## Macaca mulatta SLC25A11, Mitochondrial 2-oxoglutarate/malate carrier protein

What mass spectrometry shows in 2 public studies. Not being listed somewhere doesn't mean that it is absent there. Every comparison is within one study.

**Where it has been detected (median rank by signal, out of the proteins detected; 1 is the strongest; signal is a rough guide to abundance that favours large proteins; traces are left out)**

• fallopian tube; #1200 of 6400 (1 study)
• entorhinal cortex; #610 of 1300 (1 study)
• primary visual cortex; #660 of 1200 (1 study)
• dorsolateral prefrontal cortex; #660 of 1100 (1 study)
• facial skin; #1200 of 3400 (1 study)
• femoral vein; #1500 of 3300 (1 study)